ATP1A3 Sodium/potassium-transporting ATPase subunit alpha-3, Gallus gallus

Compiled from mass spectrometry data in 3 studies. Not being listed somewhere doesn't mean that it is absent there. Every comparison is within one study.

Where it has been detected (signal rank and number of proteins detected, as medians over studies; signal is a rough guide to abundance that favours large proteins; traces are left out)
midbrain — #640 of 5800 (1 study)
liver — #3600 of 5300 (1 study)

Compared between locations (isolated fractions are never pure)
Gallus gallus embryo cells; migrasomes (collagen) vs cell body: 2.2-fold higher (n=3)
Gallus gallus embryo cells; migrasomes (trypsin) vs cell body: 1.9-fold higher (n=2)